SIT1 – Siderophore iron transporter 1, Saccharomyces cerevisiae

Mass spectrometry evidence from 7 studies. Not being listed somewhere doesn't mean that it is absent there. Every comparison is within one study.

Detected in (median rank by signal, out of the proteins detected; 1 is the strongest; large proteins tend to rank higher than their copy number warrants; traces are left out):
• cultured cells	rank 2400 of 3800 (5 studies, 1400 to 3200)

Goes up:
• exponentially growing Saccharomyces cerevisiae W303 cells in YEPD medium at 25 °C; ubc4 deletion vs wild type: 1.4x (n=3)

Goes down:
• whole-cell homogenate of Saccharomyces cerevisiae (strain SSY122) cells grown in SCD medium; 8 mM DTT (2 h) vs untreated: quantified only in untreated (n=3)
• whole-cell homogenate of Saccharomyces cerevisiae (strain SSY122) cells grown in SCD medium; 2 ug/ml tunicamycin (3 h) vs untreated: 2x (n=3)
• mitochondria isolated from Saccharomyces cerevisiae YPH499 cells; 37 °C vs 23 °C in wild type: 1.7x (n=4)